At5g17280 – oxidoreductase-like protein%2C amino-terminal protein in Arabidopsis thaliana

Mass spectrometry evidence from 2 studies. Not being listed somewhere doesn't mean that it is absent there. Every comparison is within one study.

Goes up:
nitrogen starvation vs control with nitrogen, in Arabidopsis thaliana Col-0 plants: quantified only in nitrogen starvation (n=4)

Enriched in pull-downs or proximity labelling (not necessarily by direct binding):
MTF BirA mitochondrial pull-down vs wild-type control pull-down, in streptavidin pull-downs of mitochondria from Arabidopsis thaliana root cell cultures: 2.7-fold (n=3)
mRACE pull-down of MTF-labelled mitochondria vs wild-type negative control, root cultures, in mRACE affinity purifications from Arabidopsis thaliana root cultures: 3-fold (n=3)